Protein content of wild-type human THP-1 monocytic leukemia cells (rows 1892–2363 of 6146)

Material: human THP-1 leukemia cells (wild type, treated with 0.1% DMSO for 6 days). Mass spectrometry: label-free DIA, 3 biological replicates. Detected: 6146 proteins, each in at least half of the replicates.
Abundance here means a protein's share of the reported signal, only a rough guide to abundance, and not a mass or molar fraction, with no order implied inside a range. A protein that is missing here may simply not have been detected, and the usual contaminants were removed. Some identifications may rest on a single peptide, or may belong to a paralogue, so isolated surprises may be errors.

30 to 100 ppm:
AAAS [Q9NRG9]; AACS [Q86V21]; AAMP [Q13685]; ABCB7 [O75027]; ABCF2 [Q9UG63]; ABCF3 [Q9NUQ8]; ABR [Q12979]; ACOT8 [O14734]; ACP1 [P24666]; ACSF3 [Q4G176]; ACSS1 [Q9NUB1]; ACSS2 [Q9NR19]; ADAM10 [O14672]; ADPRS [Q9NX46]; AGFG1 [P52594]; AGK [Q53H12]; AK6 [Q9Y3D8]; AKR1D1 [P51857]; ALCAM [Q13740].
ALDH5A1 [P51649]; AMPD2 [Q01433]; ANAPC7 [Q9UJX3]; ANKRD17 [O75179]; ANKS1B [Q7Z6G8]; ANP32E [Q9BTT0]; AP2B1 [P63010]; AP2S1 [P53680]; AP3S1 [Q92572]; APOBR [Q0VD83]; APP [P05067]; ARFGAP2 [Q8N6H7]; ARHGEF18 [Q6ZSZ5]; ARID1A [O14497]; ARID3A [Q99856]; ARMC6 [Q6NXE6]; ARRB2 [P32121]; ATAD1 [Q8NBU5]; ATPAF1 [Q5TC12].
AUP1 [Q9Y679]; BABAM1 [Q9NWV8]; BASP1 [P80723]; BCAS2 [O75934]; BCAT2 [O15382]; BCKDHA [P12694]; BCL2L13 [Q9BXK5]; BMS1 [Q14692]; BOP1 [Q14137]; BRD3 [Q15059]; BTF3L4 [Q96K17]; BTK [Q06187]; BUD13 [Q9BRD0]; CASP2 [P42575]; CCDC51 [Q96ER9]; CCDC93 [Q567U6]; CD2AP [Q9Y5K6]; CD2BP2 [O95400]; CDC42BPB [Q9Y5S2].
CDK5RAP3 [Q96JB5]; CDK9 [P50750]; CENPV [Q7Z7K6]; CEP170 [Q5SW79]; CFAP298 [P57076]; CGGBP1 [Q9UFW8]; CHEK2 [O96017]; CHMP1A [Q9HD42]; CIRBP [Q14011]; CKAP5 [Q14008]; CLASP2 [O75122]; CLCN7 [P51798]; CLPTM1 [O96005]; CLPX [O76031]; CMC1 [Q7Z7K0]; CMTM7 [Q96FZ5]; CNOT3 [O75175]; CNOT8 [Q9UFF9]; COA7 [Q96BR5].
COQ5 [Q5HYK3]; CPNE3 [O75131]; CPSF4 [O95639]; CSNK2A2 [P19784]; CST3 [P01034]; CSTF2T [Q9H0L4]; CTBP2 [P56545]; CTCF [P49711]; CTDSPL2 [Q05D32]; CTNNBL1 [Q8WYA6]; CTSS [P25774]; DAD1 [P61803]; DAGLB [Q8NCG7]; DARS2 [Q6PI48]; DCAF13 [Q9NV06]; DCP1A [Q9NPI6]; DCTPP1 [Q9H773]; DDX10 [Q13206]; DDX54 [Q8TDD1].
DEF6 [Q9H4E7]; DERA [Q9Y315]; DERL1 [Q9BUN8]; DHCR7 [Q9UBM7]; DHFR [P00374]; DHPS [P49366]; DHX37 [Q8IY37]; DIDO1 [Q9BTC0]; DIP2B [Q9P265]; DNAJA3 [Q96EY1]; DNAJC2 [Q99543]; DNAJC3 [Q13217]; DNTTIP2 [Q5QJE6]; DRAP1 [Q14919]; DRG1 [Q9Y295]; DTD2 [Q96FN9]; DUSP23 [Q9BVJ7]; DUSP3 [P51452]; ECPAS [Q5VYK3].
EEFSEC [P57772]; ELMO1 [Q92556]; ELMO2 [Q96JJ3]; EMC2 [Q15006]; EPHA7 [Q15375]; EPHX1 [P07099]; ERGIC2 [Q96RQ1]; ERMP1 [Q7Z2K6]; EXOSC8 [Q96B26]; FAF2 [Q96CS3]; FAM120A [Q9NZB2]; FAM98B [Q52LJ0]; FCER1G [P30273]; FIP1L1 [Q6UN15]; FLOT2 [Q14254]; FMNL1 [O95466]; GALNT2 [Q10471]; GATB [O75879]; GATM [P50440].
GCDH [Q92947]; GET3 [O43681]; GGCT [O75223]; GIT1 [Q9Y2X7]; GIT2 [Q14161]; GLUL [P15104]; GLYR1 [Q49A26]; GMPPB [Q9Y5P6]; GNL3 [Q9BVP2]; GNPDA1 [P46926]; GOLGA2 [Q08379]; GOSR1 [O95249]; GPAA1 [O43292]; GRSF1 [Q12849]; GTF2H3 [Q13889]; GTPBP1 [O00178]; GTPBP4 [Q9BZE4]; GUK1 [Q16774]; GYG1 [P46976].
H1-6 [P22492]; H6PD [O95479]; HACD2 [Q6Y1H2]; HCK [P08631]; HEATR1 [Q9H583]; HEATR3 [Q7Z4Q2]; HEBP1 [Q9NRV9]; HEBP2 [Q9Y5Z4]; HELLS [Q9NRZ9]; HERC4 [Q5GLZ8]; HGS [O14964]; HIP1 [O00291]; HMBS [P08397]; HMGN4 [O00479]; HSPA14 [Q0VDF9]; HYPK [Q9NX55]; IFI30 [P13284]; IGF2BP3 [O00425]; IMPA1 [P29218].
INSR [P06213]; IQGAP2 [Q13576]; IRF8 [Q02556]; IRS2 [Q9Y4H2]; ISY1 [Q9ULR0]; ITPA [Q9BY32]; IWS1 [Q96ST2]; JAGN1 [Q8N5M9]; KIF2C [Q99661]; KPNA2 [P52292]; KRAS [P01116]; KRI1 [Q8N9T8]; LACTB2 [Q53H82]; LAGE3 [Q14657]; LAMTOR4 [Q0VGL1]; LARP7 [Q4G0J3]; LGALS8 [O00214]; LIG3 [P49916]; LILRB4 [Q8NHJ6].
LIMD2 [Q9BT23]; LNPEP [Q9UIQ6]; LRBA [P50851]; LRRC8D [Q7L1W4]; LSM12 [Q3MHD2]; LYN [P07948]; LYPLA2 [O95372]; LYPLAL1 [Q5VWZ2]; LYRM7 [Q5U5X0]; MAGED2 [Q9UNF1]; MAP2K1 [Q02750]; MAP3K4 [Q9Y6R4]; MAVS [Q7Z434]; MBOAT7 [Q96N66]; MCMBP [Q9BTE3]; MED1 [Q15648]; MED20 [Q9H944]; METTL1 [Q9UBP6]; MICOS13 [Q5XKP0].
MLEC [Q14165]; MLLT10 [P55197]; MMS19 [Q96T76]; MOB3A [Q96BX8]; MOB4 [Q9Y3A3]; MOGS [Q13724]; MOV10 [Q9HCE1]; MRC2 [Q9UBG0]; MRE11 [P49959]; MRPL13 [Q9BYD1]; MRPL14 [Q6P1L8]; MRPL16 [Q9NX20]; MRPL17 [Q9NRX2]; MRPL2 [Q5T653]; MRPL20 [Q9BYC9]; MRPL21 [Q7Z2W9]; MRPL24 [Q96A35]; MRPL27 [Q9P0M9]; MRPL3 [P09001].
MRPL37 [Q9BZE1]; MRPL38 [Q96DV4]; MRPL43 [Q8N983]; MRPL46 [Q9H2W6]; MRPL53 [Q96EL3]; MRPL9 [Q9BYD2]; MRPS18C [Q9Y3D5]; MRPS2 [Q9Y399]; MRPS22 [P82650]; MRPS27 [Q92552]; MRPS31 [Q92665]; MRPS35 [P82673]; MRPS5 [P82675]; MRPS7 [Q9Y2R9]; MRPS9 [P82933]; MT-ATP6 [P00846]; MTX1 [Q13505]; MYG1 [Q9HB07]; NADSYN1 [Q6IA69].
NAMPT [P43490]; NCOA5 [Q9HCD5]; NDC1 [Q9BTX1]; NDRG1 [Q92597]; NDUFB6 [O95139]; NDUFS3 [O75489]; NDUFS5 [O43920]; NECAP2 [Q9NVZ3]; NELFCD [Q8IXH7]; NELFE [P18615]; NEMF [O60524]; NEU1 [Q99519]; NFKB1 [P19838]; NGLY1 [Q96IV0]; NHERF1 [O14745]; NIBAN1 [Q9BZQ8]; NIF3L1 [Q9GZT8]; NIP7 [Q9Y221]; NIPBL [Q6KC79].
NKRF [O15226]; NLN [Q9BYT8]; NMD3 [Q96D46]; NME2 [P22392]; NOP14 [P78316]; NOP9 [Q86U38]; NOSIP [Q9Y314]; NSDHL [Q15738]; NUDT16L1 [Q9BRJ7]; NUFIP2 [Q7Z417]; NUP37 [Q8NFH4]; NUP85 [Q9BW27]; NUSAP1 [Q9BXS6]; OGT [O15294]; OSBP [P22059]; OSBPL8 [Q9BZF1]; PAM16 [Q9Y3D7]; PAPSS1 [O43252]; PAPSS2 [O95340].
PARN [O95453]; PARVG [Q9HBI0]; PCBD2 [Q9H0N5]; PCM1 [Q15154]; PCYOX1 [Q9UHG3]; PDCD6 [O75340]; PECAM1 [P16284]; PELP1 [Q8IZL8]; PET100 [P0DJ07]; PEX11B [O96011]; PFDN4 [Q9NQP4]; PGAM2 [P15259]; PGM3 [O95394]; PGP [A6NDG6]; PHF6 [Q8IWS0]; PIK3AP1 [Q6ZUJ8]; PIK3R1 [P27986]; PIK3R4 [Q99570]; PITRM1 [Q5JRX3].
PKN1 [Q16512]; PLAA [Q9Y263]; PLGRKT [Q9HBL7]; POLD2 [P49005]; POLE4 [Q9NR33]; POLR2D [O15514]; POLRMT [O00411]; POR [P16435]; PPA1 [Q15181]; PPIL4 [Q8WUA2]; PPP1CB [P62140]; PPP1R9B [Q96SB3]; PPP2R5D [Q14738]; PPP4R3A [Q6IN85]; PPP4R3B [Q5MIZ7]; PRCC [Q92733]; PRKAA1 [Q13131]; PRKACA [P17612]; PRPF38B [Q5VTL8].
PRPF4 [O43172]; PRRC2A [P48634]; PTMS [P20962]; PUM1 [Q14671]; PURB [Q96QR8]; PXK [Q7Z7A4]; PYCARD [Q9ULZ3]; QRICH1 [Q2TAL8]; QTRT1 [Q9BXR0]; QTRT2 [Q9H974]; RAB22A [Q9UL26]; RABGGTB [P53611]; RAE1 [P78406]; RBM15 [Q96T37]; RBM26 [Q5T8P6]; RBM27 [Q9P2N5]; RBM28 [Q9NW13]; RBM34 [P42696]; RCL1 [Q9Y2P8].
RCN2 [Q14257]; RDH13 [Q8NBN7]; REEP3 [Q6NUK4]; REPS1 [Q96D71]; RFC1 [P35251]; RGS14 [O43566]; RHEB [Q15382]; RIDA [P52758]; RIF1 [Q5UIP0]; RIOK2 [Q9BVS4]; RIOX2 [Q8IUF8]; RNASEH2B [Q5TBB1]; RNASEH2C [Q8TDP1]; RNF113A [O15541]; RNF40 [O75150]; RNGTT [O60942]; RO60 [P10155]; RPP14 [O95059]; RPP30 [P78346].
RRP1 [P56182]; RSRC2 [Q7L4I2]; RTF1 [Q92541]; RTF2 [Q9BY42]; S100A6 [P06703]; SAP30 [O75446]; SAP30BP [Q9UHR5]; SATB2 [Q9UPW6]; SBDS [Q9Y3A5]; SCAF8 [Q9UPN6]; SCD5 [Q86SK9]; SDF4 [Q9BRK5]; SEC23IP [Q9Y6Y8]; SELENBP1 [Q13228]; SERINC3 [Q13530]; SFXN3 [Q9BWM7]; SFXN4 [Q6P4A7]; SH3KBP1 [Q96B97]; SHOC2 [Q9UQ13].
SIN3A [Q96ST3]; SLC16A1 [P53985]; SLC25A53 [Q5H9E4]; SLK [Q9H2G2]; SMN2; SMPD4 [Q9NXE4]; SNX12 [Q9UMY4]; SNX18 [Q96RF0]; SPAG9 [O60271]; SPI1 [P17947]; SRI [P30626]; SRSF4 [Q08170]; SSU72 [Q9NP77]; STAP1 [Q9ULZ2]; STIM1 [Q13586]; STK26 [Q9P289]; STX12 [Q86Y82]; STX4 [Q12846]; TACO1 [Q9BSH4].
TAT [P17735]; TBCC [Q15814]; TBCE [Q15813]; TBL2 [Q9Y4P3]; TBL3 [Q12788]; TEX28P2; TFCP2 [Q12800]; THG1L [Q9NWX6]; THOC1 [Q96FV9]; THOC5 [Q13769]; THOC6 [Q86W42]; THOC7 [Q6I9Y2]; THUMPD3 [Q9BV44]; TIMELESS [Q9UNS1]; TLR2 [O60603]; TM9SF2 [Q99805]; TMED3 [Q9Y3Q3]; TMED4 [Q7Z7H5]; TMED5 [Q9Y3A6].
TMEM14C [Q9P0S9]; TMEM165 [Q9HC07]; TMEM230 [Q96A57]; TMEM97 [Q5BJF2]; TNS3 [Q68CZ2]; TOMM34 [Q15785]; TONSL [Q96HA7]; TP53BP1 [Q12888]; TPX2 [Q9ULW0]; TRMT2A [Q8IZ69]; TSPO; TSR1 [Q2NL82]; TXLNA [P40222]; TYMP [P19971]; TYROBP [O43914]; UBA3 [Q8TBC4]; UBE2A [P49459]; UBR4 [Q5T4S7]; UFL1 [O94874].
UFM1 [P61960]; UGDH [O60701]; UQCRB [P14927]; UXT [Q9UBK9]; VAV3 [Q9UKW4]; VDAC3 [Q9Y277]; VIRMA [Q69YN4]; VPS11 [Q9H270]; VPS33A [Q96AX1]; VPS4A [Q9UN37]; VTI1B [Q9UEU0]; WASF2 [Q9Y6W5]; WDR12 [Q9GZL7]; WDR18 [Q9BV38]; WDR26 [Q9H7D7]; WDR33 [Q9C0J8]; WDR41 [Q9HAD4]; WDR43 [Q15061]; WDR46 [O15213].
WDR5 [P61964]; WDR75 [Q8IWA0]; WDR77 [Q9BQA1]; XPC [Q01831]; XPO4 [Q9C0E2]; YLPM1 [P49750]; YY1 [P25490]; ZC3H14 [Q6PJT7]; ZC3H4 [Q9UPT8]; ZFP91 [Q96JP5]; ZMAT2 [Q96NC0]; ZNF22 [P17026]; ZNF384 [Q8TF68]; ZNF622 [Q969S3]; ZNF830 [Q96NB3]; ZYX [Q15942].